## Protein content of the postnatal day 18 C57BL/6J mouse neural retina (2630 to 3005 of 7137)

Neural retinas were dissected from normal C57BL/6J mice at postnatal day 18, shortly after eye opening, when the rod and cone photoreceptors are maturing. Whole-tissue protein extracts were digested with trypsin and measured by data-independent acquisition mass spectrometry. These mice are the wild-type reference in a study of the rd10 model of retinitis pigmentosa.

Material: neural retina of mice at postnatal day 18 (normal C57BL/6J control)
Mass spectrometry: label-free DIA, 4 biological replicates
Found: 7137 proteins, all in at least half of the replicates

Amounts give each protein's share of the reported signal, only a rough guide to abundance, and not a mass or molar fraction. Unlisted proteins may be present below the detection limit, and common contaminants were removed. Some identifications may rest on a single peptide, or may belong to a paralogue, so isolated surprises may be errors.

Gene name	Protein id	Protein name	Abundance (ppm)	Seen in
Phf2	Q9WTU0	Lysine-specific demethylase PHF2	18	4/4
Snrpb2	Q9CQI7	U2 small nuclear ribonucleoprotein B''	18	4/4
Selenof	Q9ERR7	Selenoprotein F	18	4/4
Lama1	P19137	Laminin subunit alpha-1	18	4/4
Arsb	P50429	Arylsulfatase B	18	4/4
Dtx3	Q80V91	Probable E3 ubiquitin-protein ligase DTX3	18	4/4
Abcc3	B2RX12	ATP-binding cassette sub-family C member 3	18	4/4
Srgap1	Q91Z69	SLIT-ROBO Rho GTPase-activating protein 1	18	4/4
Vps51	Q3UVL4	Vacuolar protein sorting-associated protein 51 homolog	18	4/4
Phgdh	Q61753	D-3-phosphoglycerate dehydrogenase	18	4/4
Dcaf1	Q80TR8	DDB1- and CUL4-associated factor 1	18	4/4
Pbld2	Q9CXN7	Phenazine biosynthesis-like domain-containing protein 2	18	4/4
Hectd1	Q69ZR2	E3 ubiquitin-protein ligase HECTD1	18	4/4
Fkbp5	Q64378	Peptidyl-prolyl cis-trans isomerase FKBP5	18	4/4
Vps18	Q8R307	Vacuolar protein sorting-associated protein 18 homolog	18	4/4
Plch1	Q4KWH5	1-phosphatidylinositol 4,5-bisphosphate phosphodiesterase eta-1	18	4/4
Dnmt1	P13864	DNA (cytosine-5)-methyltransferase 1	18	4/4
Stx6	Q9JKK1	Syntaxin-6	18	4/4
Igbp1	Q61249	Immunoglobulin-binding protein 1	18	4/4
Cops7b	Q8BV13	COP9 signalosome complex subunit 7b	18	4/4
Commd3	Q63829	COMM domain-containing protein 3	18	4/4
Q91V76	Q91V76	Ester hydrolase C11orf54 homolog	18	4/4
Tfip11	Q9ERA6	Tuftelin-interacting protein 11	18	4/4
Rit2	P70425	GTP-binding protein Rit2	18	4/4
Porcn	Q9JJJ7	Protein-serine O-palmitoleoyltransferase porcupine	18	4/4
Tbcel	Q8C5W3	Tubulin-specific chaperone cofactor E-like protein	18	4/4
Itfg1	Q99KW9	T-cell immunomodulatory protein	18	4/4
Vkorc1l1	Q6TEK5	Vitamin K epoxide reductase complex subunit 1-like protein 1	18	4/4
Snx5	Q9D8U8	Sorting nexin-5	18	4/4
Znf428	Q8C1M2	Zinc finger protein 428	18	4/4
Plgrkt	Q9D3P8	Plasminogen receptor (KT)	18	4/4
Zwint	Q9CQU5	Outer kinetochore KNL1 complex subunit ZWINT	18	4/4
Mtmr7	Q9Z2C9	Phosphatidylinositol-3-phosphate phosphatase MTMR7	18	4/4
Gfpt1	P47856	Glutamine--fructose-6-phosphate aminotransferase [isomerizing] 1	18	4/4
Etfdh	Q921G7	Electron transfer flavoprotein-ubiquinone oxidoreductase, mitochondrial	18	4/4
Adss2	P46664	Adenylosuccinate synthetase isozyme 2	18	4/4
Ankrd33b	Q3U0L2	Ankyrin repeat domain-containing protein 33B	18	4/4
Ubl4a	P21126	Ubiquitin-like protein 4A	18	4/4
Cdkn2aipnl	Q9D211	CDKN2AIP N-terminal-like protein	18	4/4
Hars2	Q99KK9	Histidine--tRNA ligase, mitochondrial	18	4/4
Hsd17b12	O70503	Very-long-chain 3-oxoacyl-CoA reductase	18	4/4
Ppwd1	Q8CEC6	Peptidylprolyl isomerase domain and WD repeat-containing protein 1	18	4/4
Umps	P13439	Uridine 5'-monophosphate synthase	18	4/4
Alkbh6	Q8K2U2	Probable RNA/DNA demethylase ALKBH6	18	4/4
Gpkow	Q56A08	G-patch domain and KOW motifs-containing protein	18	4/4
Acad10	Q8K370	Acyl-CoA dehydrogenase family member 10	18	4/4
Cnot10	Q8BH15	CCR4-NOT transcription complex subunit 10	18	4/4
Rims2	Q9EQZ7	Regulating synaptic membrane exocytosis protein 2	18	4/4
Ptk7	Q8BKG3	Inactive tyrosine-protein kinase 7	18	4/4
Folh1	O35409	Glutamate carboxypeptidase 2	18	4/4
Cdc16	Q8R349	Cell division cycle protein 16 homolog	18	4/4
Lrrc1	Q80VQ1	Leucine-rich repeat-containing protein 1	18	4/4
Camk1	Q91YS8	Calcium/calmodulin-dependent protein kinase type 1	18	4/4
Znf668	Q8K2R5	Zinc finger protein 668	18	4/4
IntS13	Q8QZV7	Integrator complex subunit 13	18	4/4
Rngtt	O55236	mRNA-capping enzyme	18	4/4
Kif3b	Q61771	Kinesin-like protein KIF3B	18	4/4
Zcchc8	Q9CYA6	Zinc finger CCHC domain-containing protein 8	18	4/4
Pter	Q60866	N-acetyltaurine hydrolase	18	4/4
Senp7	Q8BUH8	Sentrin-specific protease 7	18	4/4
Gulo	P58710	L-gulonolactone oxidase	17	4/4
Mvk	Q9R008	Mevalonate kinase	17	4/4
Cox4i2	Q91W29	Cytochrome c oxidase subunit 4 isoform 2, mitochondrial	17	4/4
Rnpep	Q8VCT3	Aminopeptidase B	17	4/4
Ints3	Q7TPD0	Integrator complex subunit 3	17	4/4
Nelfa	Q8BG30	Negative elongation factor A	17	4/4
Eml4	Q3UMY5	Echinoderm microtubule-associated protein-like 4	17	4/4
Mycbp2	Q7TPH6	E3 ubiquitin-protein ligase MYCBP2	17	4/4
Rab8a	P55258	Ras-related protein Rab-8A	17	4/4
Naa25	Q8BWZ3	N-alpha-acetyltransferase 25, NatB auxiliary subunit	17	4/4
Atg2b	Q80XK6	Autophagy-related protein 2 homolog B	17	3/4
Optn	Q8K3K8	Optineurin	17	4/4
Q9D937	Q9D937	Uncharacterized protein C11orf98 homolog	17	4/4
Tbc1d24	Q3UUG6	TBC1 domain family member 24	17	4/4
Six3	Q62233	Homeobox protein SIX3	17	4/4
Rorb	Q8R1B8	Nuclear receptor ROR-beta	17	4/4
Abi2	P62484	Abl interactor 2	17	4/4
Dtna	Q9D2N4	Dystrobrevin alpha	17	4/4
Slc25a25	A2ASZ8	Mitochondrial adenyl nucleotide antiporter SLC25A25	17	4/4
Micu3	Q9CTY5	Calcium uptake protein 3, mitochondrial	17	4/4
Mtx1	P47802	Metaxin-1	17	4/4
Slc18a3	O35304	Vesicular acetylcholine transporter	17	4/4
Ccdc136	Q3TVA9	Coiled-coil domain-containing protein 136	17	4/4
Psme2	P97372	Proteasome activator complex subunit 2	17	4/4
Mcam	Q8R2Y2	Cell surface glycoprotein MUC18	17	4/4
Ptpn23	Q6PB44	Tyrosine-protein phosphatase non-receptor type 23	17	4/4
Itpk1	Q8BYN3	Inositol-tetrakisphosphate 1-kinase	17	4/4
Klhl35	Q9CZ49	Kelch-like protein 35	17	4/4
Polr2i	P60898	DNA-directed RNA polymerase II subunit RPB9	17	4/4
C1qbp	O35658	Complement component 1 Q subcomponent-binding protein, mitochondrial	17	4/4
Wdr33	Q8K4P0	pre-mRNA 3' end processing protein WDR33	17	4/4
Ugp2	Q91ZJ5	UTP--glucose-1-phosphate uridylyltransferase	17	4/4
Sh3glb1	Q9JK48	Endophilin-B1	17	4/4
Rgs8	Q8BXT1	Regulator of G-protein signaling 8	17	4/4
Plekhf2	Q91WB4	Pleckstrin homology domain-containing family F member 2	17	4/4
Flot2	Q60634	Flotillin-2	17	4/4
Atp5mj	P56379	ATP synthase F(0) complex subunit j, mitochondrial	17	4/4
Arid1b	E9Q4N7	AT-rich interactive domain-containing protein 1B	17	4/4
Smarca2	Q6DIC0	SWI/SNF-related matrix-associated actin-dependent regulator of chromatin subfamily A member 2	17	4/4
Cdkn2aip	Q8BI72	CDKN2A-interacting protein	17	4/4
Cnga4	Q3UW12	Cyclic nucleotide-gated channel alpha-4	17	4/4
Slc6a17	Q8BJI1	Sodium-dependent neutral amino acid transporter SLC6A17	17	4/4
Cryl1	Q99KP3	Lambda-crystallin homolog	17	4/4
Rars2	Q3U186	Probable arginine--tRNA ligase, mitochondrial	17	4/4
Myo18a	Q9JMH9	Unconventional myosin-XVIIIa	17	4/4
Mprip	P97434	Myosin phosphatase Rho-interacting protein	17	4/4
Emc7	Q9EP72	Endoplasmic reticulum membrane protein complex subunit 7	17	3/4
Kcmf1	Q80UY2	E3 ubiquitin-protein ligase KCMF1	17	4/4
Ppp6r3	Q922D4	Serine/threonine-protein phosphatase 6 regulatory subunit 3	17	4/4
Leo1	Q5XJE5	RNA polymerase-associated protein LEO1	17	4/4
Csnk1d	Q9DC28	Casein kinase I isoform delta	17	4/4
Nelfb	Q8C4Y3	Negative elongation factor B	17	4/4
Lrrc8a	Q80WG5	Volume-regulated anion channel subunit LRRC8A	17	4/4
Atl1	Q8BH66	Atlastin-1	17	4/4
Homer1	Q9Z2Y3	Homer protein homolog 1	17	4/4
Slc16a3	P57787	Monocarboxylate transporter 4	17	4/4
Nudcd2	Q9CQ48	NudC domain-containing protein 2	17	4/4
Mrrf	Q9D6S7	Ribosome-recycling factor, mitochondrial	17	4/4
Gng12	Q9DAS9	Guanine nucleotide-binding protein G(I)/G(S)/G(O) subunit gamma-12	17	4/4
Dnajc3	Q91YW3	DnaJ homolog subfamily C member 3	17	4/4
Pex14	Q9R0A0	Peroxisomal membrane protein PEX14	17	4/4
Pon1	P52430	Serum paraoxonase/arylesterase 1	17	4/4
Ranbp6	Q8BIV3	Ran-binding protein 6	17	4/4
Cbx5	Q61686	Chromobox protein homolog 5	17	4/4
Mccc1	Q99MR8	Methylcrotonoyl-CoA carboxylase subunit alpha, mitochondrial	17	4/4
Ube2f	Q9CY34	NEDD8-conjugating enzyme UBE2F	17	4/4
Clip2	Q9Z0H8	CAP-Gly domain-containing linker protein 2	17	4/4
Psd3	Q2PFD7	PH and SEC7 domain-containing protein 3	17	4/4
Pank4	Q80YV4	4'-phosphopantetheine phosphatase	17	4/4
Armc8	Q9DBR3	Armadillo repeat-containing protein 8	17	4/4
Ube4a	E9Q735	Ubiquitin conjugation factor E4 A	17	4/4
Chmp1b2	Q9CQD4	Charged multivesicular body protein 1B2	17	4/4
Saal1	Q9D2C2	Protein SAAL1	17	4/4
Zmpste24	Q80W54	CAAX prenyl protease 1 homolog	17	4/4
Ric8b	Q80XE1	Chaperone Ric-8B	17	4/4
Mrps23	Q8VE22	Small ribosomal subunit protein mS23	17	4/4
Cnot2	Q8C5L3	CCR4-NOT transcription complex subunit 2	17	4/4
Septin3	Q9Z1S5	Neuronal-specific septin-3	17	4/4
Mfge8	P21956	Lactadherin	17	4/4
Tars3	Q8BLY2	Threonine--tRNA ligase 2, cytoplasmic	17	4/4
Col18a1	P39061	Collagen alpha-1(XVIII) chain	17	4/4
Ppl	Q9R269	Periplakin	17	4/4
Eea1	Q8BL66	Early endosome antigen 1	17	4/4
Anapc5	Q8BTZ4	Anaphase-promoting complex subunit 5	17	4/4
Exoc4	O35382	Exocyst complex component 4	17	4/4
Fat4	Q2PZL6	Protocadherin Fat 4	17	3/4
Chp1	P61022	Calcineurin B homologous protein 1	17	4/4
Cpox	P36552	Oxygen-dependent coproporphyrinogen-III oxidase, mitochondrial	17	4/4
Ppef2	O35385	Serine/threonine-protein phosphatase with EF-hands 2	17	4/4
Arfgef1	G3X9K3	Brefeldin A-inhibited guanine nucleotide-exchange protein 1	17	4/4
Lingo1	Q9D1T0	Leucine-rich repeat and immunoglobulin-like domain-containing nogo receptor-interacting protein 1	17	3/4
Gpalpp1	Q69ZC8	GPALPP motifs-containing protein 1	17	4/4
Xrcc1	Q60596	DNA repair protein XRCC1	17	4/4
Nelfcd	Q922L6	Negative elongation factor D	17	4/4
Gon7	P0C8B4	EKC/KEOPS complex subunit GON7	17	4/4
Ctnnd2	O35927	Catenin delta-2	17	4/4
Babam1	Q3UI43	BRISC and BRCA1-A complex member 1	17	4/4
Rwdd1	Q9CQK7	RWD domain-containing protein 1	17	4/4
Prpf38b	Q80SY5	Pre-mRNA-splicing factor 38B	17	4/4
Mapk8	Q91Y86	Mitogen-activated protein kinase 8	17	4/4
Cox15	Q8BJ03	Heme A synthase COX15	17	4/4
Osbp	Q3B7Z2	Oxysterol-binding protein 1	17	4/4
Dnajb6	O54946	DnaJ homolog subfamily B member 6	16	4/4
Tnpo2	Q99LG2	Transportin-2	16	4/4
Elmo2	Q8BHL5	Engulfment and cell motility protein 2	16	4/4
Pitrm1	Q8K411	Presequence protease, mitochondrial	16	4/4
Ankrd17	Q99NH0	Ankyrin repeat domain-containing protein 17	16	4/4
Kmt2a	P55200	Histone-lysine N-methyltransferase 2A	16	4/4
Ermp1	Q3UVK0	Endoplasmic reticulum metallopeptidase 1	16	4/4
Cdc23	Q8BGZ4	Cell division cycle protein 23 homolog	16	4/4
Gtpbp4	Q99ME9	GTP-binding protein 4	16	4/4
Mtcl1	Q3UHU5	Microtubule cross-linking factor 1	16	4/4
Mrpl49	Q9CQ40	Large ribosomal subunit protein mL49	16	4/4
Trps1	Q925H1	Zinc finger transcription factor Trps1	16	4/4
Asns	Q61024	Asparagine synthetase [glutamine-hydrolyzing]	16	4/4
Rundc3a	O08576	RUN domain-containing protein 3A	16	4/4
Grb2	Q60631	Growth factor receptor-bound protein 2	16	4/4
Nek1	P51954	Serine/threonine-protein kinase Nek1	16	4/4
Commd2	Q8BXC6	COMM domain-containing protein 2	16	4/4
Armc1	Q9D7A8	Armadillo repeat-containing protein 1	16	4/4
Arf4	P61750	ADP-ribosylation factor 4	16	4/4
Uhrf2	Q7TMI3	E3 ubiquitin-protein ligase UHRF2	16	4/4
Ep400	Q8CHI8	E1A-binding protein p400	16	2/4
Smpd3	Q9JJY3	Sphingomyelin phosphodiesterase 3	16	4/4
Tut7	Q5BLK4	Terminal uridylyltransferase 7	16	4/4
Rbm12b2	Q66JV4	RNA-binding protein 12B-B	16	4/4
Wdr18	Q4VBE8	WD repeat-containing protein 18	16	4/4
Pcyt2	Q922E4	Ethanolamine-phosphate cytidylyltransferase	16	4/4
Pcnt	P48725	Pericentrin	16	4/4
Celf1	P28659	CUGBP Elav-like family member 1	16	4/4
Rpl34	Q9D1R9	Large ribosomal subunit protein eL34	16	4/4
Mettl16	Q9CQG2	RNA N(6)-adenosine-methyltransferase METTL16	16	4/4
Rab23	P35288	Ras-related protein Rab-23	16	4/4
Uqcc1	Q9CWU6	Ubiquinol-cytochrome c reductase complex assembly factor 1	16	4/4
Dnaja3	Q99M87	DnaJ homolog subfamily A member 3, mitochondrial	16	4/4
Nup85	Q8R480	Nuclear pore complex protein Nup85	16	4/4
Plekhb1	Q9QYE9	Pleckstrin homology domain-containing family B member 1	16	4/4
Gtf3c2	Q8BL74	General transcription factor 3C polypeptide 2	16	4/4
Cdk9	Q99J95	Cyclin-dependent kinase 9	16	4/4
Syt6	Q9R0N8	Synaptotagmin-6	16	4/4
Thnsl1	Q8BH55	Threonine synthase-like 1	16	4/4
Parp14	Q2EMV9	Protein mono-ADP-ribosyltransferase PARP14	16	3/4
Osbpl8	B9EJ86	Oxysterol-binding protein-related protein 8	16	4/4
Naaa	Q9D7V9	N-acylethanolamine-hydrolyzing acid amidase	16	4/4
Mtatp6	P00848	ATP synthase F(0) complex subunit a	16	4/4
Krtcap2	Q5RL79	Dolichyl-diphosphooligosaccharide--protein glycosyltransferase subunit KCP2	16	4/4
Nf1	Q04690	Neurofibromin	16	4/4
Cutc	Q9D8X1	Copper homeostasis protein cutC homolog	16	4/4
Irf2bp1	Q8R3Y8	Interferon regulatory factor 2-binding protein 1	16	4/4
Mink1	Q9JM52	Misshapen-like kinase 1	16	4/4
Cdh13	Q9WTR5	Cadherin-13	16	4/4
Nt5c3a	Q9D020	Cytosolic 5'-nucleotidase 3A	16	4/4
Hsbp1	Q9CQZ1	Heat shock factor-binding protein 1	16	4/4
Clic6	Q8BHB9	Chloride intracellular channel protein 6	16	4/4
Tmem167a	Q9CR64	Protein kish-A	16	4/4
Gpatch11	Q3UFS4	G patch domain-containing protein 11	16	4/4
Cnot7	Q60809	CCR4-NOT transcription complex subunit 7	16	4/4
Lpcat3	Q91V01	Lysophospholipid acyltransferase 5	16	4/4
Smap2	Q7TN29	Stromal membrane-associated protein 2	16	4/4
Dpf1	Q9QX66	Zinc finger protein neuro-d4	16	4/4
Enpp5	Q9EQG7	Ectonucleotide pyrophosphatase/phosphodiesterase family member 5	16	4/4
Chchd7	Q8K2Q5	Coiled-coil-helix-coiled-coil-helix domain-containing protein 7	16	4/4
Cdc40	Q9DC48	Pre-mRNA-processing factor 17	16	4/4
Clcn3	P51791	H(+)/Cl(-) exchange transporter 3	16	4/4
Syap1	Q9D5V6	Synapse-associated protein 1	16	4/4
Smarcd2	Q99JR8	SWI/SNF-related matrix-associated actin-dependent regulator of chromatin subfamily D member 2	16	4/4
Rp1l1	Q8CGM2	Retinitis pigmentosa 1-like 1 protein	16	4/4
Klc2	O88448	Kinesin light chain 2	16	4/4
Pold1	P52431	DNA polymerase delta catalytic subunit	16	4/4
Tbrg4	Q91YM4	FAST kinase domain-containing protein 4	16	4/4
Wtap	Q9ER69	Pre-mRNA-splicing regulator WTAP	16	4/4
Abcc1	O35379	Multidrug resistance-associated protein 1	16	4/4
Klc4	Q9DBS5	Kinesin light chain 4	16	4/4
Rps6ka3	P18654	Ribosomal protein S6 kinase alpha-3	16	4/4
Lamtor3	O88653	Ragulator complex protein LAMTOR3	16	4/4
Exosc7	Q9D0M0	Exosome complex exonuclease RRP42	16	4/4
Rdh14	Q9ERI6	Retinol dehydrogenase 14	16	4/4
Morf4l1	P60762	Mortality factor 4-like protein 1	16	4/4
Hspa13	Q8BM72	Heat shock 70 kDa protein 13	16	4/4
Edf1	Q9JMG1	Endothelial differentiation-related factor 1	16	4/4
Tox4	Q8BU11	TOX high mobility group box family member 4	16	4/4
Rbm27	Q5SFM8	RNA-binding protein 27	16	4/4
Tdrkh	Q80VL1	Tudor and KH domain-containing protein	16	4/4
Phf10	Q9D8M7	PHD finger protein 10	16	4/4
Rufy2	Q8R4C2	RUN and FYVE domain-containing protein 2	16	4/4
Rnf20	Q5DTM8	E3 ubiquitin-protein ligase BRE1A	16	4/4
Btf3	Q64152	Transcription factor BTF3	16	4/4
Enah	Q03173	Protein enabled homolog	16	4/4
Sec22a	Q8BH47	Vesicle-trafficking protein SEC22a	16	4/4
Cep170	Q6A065	Centrosomal protein of 170 kDa	16	4/4
Msh6	P54276	DNA mismatch repair protein Msh6	16	4/4
Trpm1	Q2TV84	Transient receptor potential cation channel subfamily M member 1	16	4/4
Htt	P42859	Huntingtin	16	4/4
Ap3s1	Q9DCR2	AP-3 complex subunit sigma-1	16	4/4
Ankfy1	Q810B6	Rabankyrin-5	16	4/4
Mad1l1	Q9WTX8	Mitotic spindle assembly checkpoint protein MAD1	16	4/4
Gramd1b	Q80TI0	Protein Aster-B	16	4/4
Impact	O55091	Protein IMPACT	16	4/4
Rap1gap	A2ALS5	Rap1 GTPase-activating protein 1	16	4/4
Kirrel1	Q80W68	Kin of IRRE-like protein 1	15	4/4
Dhrs7	Q9CXR1	Dehydrogenase/reductase SDR family member 7	15	4/4
Virma	A2AIV2	Protein virilizer homolog	15	4/4
Calcoco1	Q8CGU1	Calcium-binding and coiled-coil domain-containing protein 1	15	4/4
Emsy	Q8BMB0	BRCA2-interacting transcriptional repressor EMSY	15	4/4
Rap2c	Q8BU31	Ras-related protein Rap-2c	15	4/4
Lcp1	Q61233	Plastin-2	15	4/4
Rbpms	Q9WVB0	RNA-binding protein with multiple splicing	15	4/4
Cog7	Q3UM29	Conserved oligomeric Golgi complex subunit 7	15	4/4
Ddx50	Q99MJ9	ATP-dependent RNA helicase DDX50	15	4/4
Capn2	O08529	Calpain-2 catalytic subunit	15	4/4
Get1	Q8K0D7	Guided entry of tail-anchored proteins factor 1	15	4/4
Lclat1	Q3UN02	Lysocardiolipin acyltransferase 1	15	4/4
Brk1	Q91VR8	Protein BRICK1	15	4/4
Parn	Q8VDG3	Poly(A)-specific ribonuclease PARN	15	4/4
Osbpl11	Q8CI95	Oxysterol-binding protein-related protein 11	15	4/4
Kcnab2	P62482	Voltage-gated potassium channel subunit beta-2	15	4/4
Pdcd4	Q61823	Programmed cell death protein 4	15	4/4
Meis1	Q60954	Homeobox protein Meis1	15	4/4
Them4	Q3UUI3	Acyl-coenzyme A thioesterase THEM4	15	4/4
Ranbp17	Q99NF8	Ran-binding protein 17	15	4/4
Pcid2	Q8BFV2	PCI domain-containing protein 2	15	4/4
Lars2	Q8VDC0	Probable leucine--tRNA ligase, mitochondrial	15	4/4
Tdg	P56581	G/T mismatch-specific thymine DNA glycosylase	15	4/4
Uckl1	Q91YL3	Uridine-cytidine kinase-like 1	15	4/4
Nagk	Q9QZ08	N-acetyl-D-glucosamine kinase	15	4/4
Terf2ip	Q91VL8	Telomeric repeat-binding factor 2-interacting protein 1	15	4/4
Rps19bp1	Q8C6B9	Active regulator of SIRT1	15	4/4
Stk17b	Q8BG48	Serine/threonine-protein kinase 17B	15	4/4
Clp1	Q99LI9	Polyribonucleotide 5'-hydroxyl-kinase Clp1	15	4/4
Ncs1	Q8BNY6	Neuronal calcium sensor 1	15	4/4
Sar1a	P36536	Small COPII coat GTPase SAR1A	15	4/4
Fry	E9Q8I9	Protein furry homolog	15	4/4
Dlgap4	B1AZP2	Disks large-associated protein 4	15	4/4
Jmy	Q9QXM1	Junction-mediating and -regulatory protein	15	4/4
Exoc2	Q9D4H1	Exocyst complex component 2	15	4/4
Arpp19	P56212	cAMP-regulated phosphoprotein 19	15	4/4
Blvrb	Q923D2	Flavin reductase (NADPH)	15	4/4
Uprt	B1AVZ0	Uracil phosphoribosyltransferase homolog	15	4/4
Cwc27	Q3TKY6	Spliceosome-associated protein CWC27 homolog	15	4/4
Eml2	Q7TNG5	Echinoderm microtubule-associated protein-like 2	15	4/4
Ptgr3	Q8BGC4	Prostaglandin reductase-3	15	4/4
Ubap2l	Q80X50	Ubiquitin-associated protein 2-like	15	4/4
Fam50a	Q9WV03	Protein FAM50A	15	4/4
Chd5	A2A8L1	Chromodomain-helicase-DNA-binding protein 5	15	4/4
Ca8	P28651	Carbonic anhydrase-related protein	15	4/4
Polr1c	P52432	DNA-directed RNA polymerases I and III subunit RPAC1	15	4/4
Arhgef2	Q60875	Rho guanine nucleotide exchange factor 2	15	4/4
Slc25a23	Q6GQS1	Mitochondrial adenyl nucleotide antiporter SLC25A23	15	4/4
Trappc12	Q8K2L8	Trafficking protein particle complex subunit 12	15	4/4
Prpsap1	Q9D0M1	Phosphoribosyl pyrophosphate synthase-associated protein 1	15	4/4
Tmed2	Q9R0Q3	Transmembrane emp24 domain-containing protein 2	15	4/4
Spag9	Q58A65	C-Jun-amino-terminal kinase-interacting protein 4	15	4/4
Stk25	Q9Z2W1	Serine/threonine-protein kinase 25	15	4/4
Zfp809	G3X9G7	Zinc finger protein 809	15	3/4
Uqcr10	Q8R1I1	Cytochrome b-c1 complex subunit 9	15	4/4
Fnbp1	Q80TY0	Formin-binding protein 1	15	4/4
Stx8	O88983	Syntaxin-8	15	4/4
Nol4l	Q6DIB4	Nucleolar protein 4-like	15	4/4
Ppp4r3a	Q6P2K6	Serine/threonine-protein phosphatase 4 regulatory subunit 3A	15	4/4
Nat10	Q8K224	RNA cytidine acetyltransferase	15	4/4
Mau2	Q9D2X5	MAU2 chromatid cohesion factor homolog	15	4/4
Gclc	P97494	Glutamate--cysteine ligase catalytic subunit	15	4/4
Lamtor5	Q9D1L9	Ragulator complex protein LAMTOR5	15	4/4
Vps53	Q8CCB4	Vacuolar protein sorting-associated protein 53 homolog	15	4/4
Nfatc2ip	O09130	NFATC2-interacting protein	15	4/4
Mtmr9	Q9Z2D0	Myotubularin-related protein 9	15	4/4
Slc44a2	Q8BY89	Choline transporter-like protein 2	15	4/4
Npm3	Q9CPP0	Nucleoplasmin-3	15	4/4
Entpd2	O55026	Ectonucleoside triphosphate diphosphohydrolase 2	15	4/4
Ercc4	Q9QZD4	DNA repair endonuclease XPF	15	4/4
Cwc22	Q8C5N3	Pre-mRNA-splicing factor CWC22 homolog	15	4/4
Cyria	Q8BHZ0	CYFIP-related Rac1 interactor A	15	4/4
Ppp1r2	Q9DCL8	Protein phosphatase inhibitor 2	15	4/4
Xirp2	Q4U4S6	Xin actin-binding repeat-containing protein 2	15	4/4
Tbc1d17	Q8BYH7	TBC1 domain family member 17	15	4/4
Pum1	Q80U78	Pumilio homolog 1	15	4/4
Ephb2	P54763	Ephrin type-B receptor 2	15	4/4
Gna13	P27601	Guanine nucleotide-binding protein subunit alpha-13	15	4/4
Prkaa1	Q5EG47	5'-AMP-activated protein kinase catalytic subunit alpha-1	15	4/4
Snx19	Q6P4T1	Sorting nexin-19	15	4/4
Pofut1	Q91ZW2	GDP-fucose protein O-fucosyltransferase 1	15	4/4
Arid2	E9Q7E2	AT-rich interactive domain-containing protein 2	15	4/4
Dync1i1	O88485	Cytoplasmic dynein 1 intermediate chain 1	15	4/4
Atp5if1	O35143	ATPase inhibitor, mitochondrial	15	4/4
Morf4l2	Q9R0Q4	Mortality factor 4-like protein 2	15	4/4
Foxk1	P42128	Forkhead box protein K1	15	4/4
C2cd5	Q7TPS5	C2 domain-containing protein 5	15	4/4
Exoc8	Q6PGF7	Exocyst complex component 8	15	4/4
Aldh3a1	P47739	Aldehyde dehydrogenase, dimeric NADP-preferring	15	3/4
Pcmtd1	P59913	Protein-L-isoaspartate O-methyltransferase domain-containing protein 1	15	4/4
Dab2ip	Q3UHC7	Disabled homolog 2-interacting protein	15	4/4
Bri3bp	Q8BXV2	BRI3-binding protein	15	4/4
Nt5c3b	Q3UFY7	7-methylguanosine phosphate-specific 5'-nucleotidase	15	4/4
Cnot9	Q9JKY0	CCR4-NOT transcription complex subunit 9	15	4/4
Cisd2	Q9CQB5	CDGSH iron-sulfur domain-containing protein 2	15	4/4
Myof	Q69ZN7	Myoferlin	15	4/4
Epdr1	Q99M71	Mammalian ependymin-related protein 1	15	4/4
Neo1	P97798	Neogenin	15	4/4
Tsfm	Q9CZR8	Elongation factor Ts, mitochondrial	15	4/4
Ndufa11	Q9D8B4	NADH dehydrogenase [ubiquinone] 1 alpha subcomplex subunit 11	15	4/4
Anxa2	P07356	Annexin A2	15	4/4
Sbf1	Q6ZPE2	Myotubularin-related protein 5	15	4/4
Tbl1x	Q9QXE7	F-box-like/WD repeat-containing protein TBL1X	14	4/4
Stx7	O70439	Syntaxin-7	14	4/4
Llgl1	Q80Y17	Lethal(2) giant larvae protein homolog 1	14	4/4
Man2c1	Q91W89	Alpha-mannosidase 2C1	14	4/4
Rraga	Q80X95	Ras-related GTP-binding protein A	14	4/4
Cog1	Q9Z160	Conserved oligomeric Golgi complex subunit 1	14	4/4
Fsd1	Q7TPM6	Fibronectin type III and SPRY domain-containing protein 1	14	4/4
Csk	P41241	Tyrosine-protein kinase CSK	14	4/4
Uap1l1	Q3TW96	UDP-N-acetylhexosamine pyrophosphorylase-like protein 1	14	4/4
Amdhd2	Q8JZV7	N-acetylglucosamine-6-phosphate deacetylase	14	4/4
Coa7	Q921H9	Cytochrome c oxidase assembly factor 7	14	4/4
Gtf2e2	Q9D902	General transcription factor IIE subunit 2	14	4/4
Ylpm1	Q9R0I7	YLP motif-containing protein 1	14	4/4
Rabgef1	Q9JM13	Rab5 GDP/GTP exchange factor	14	4/4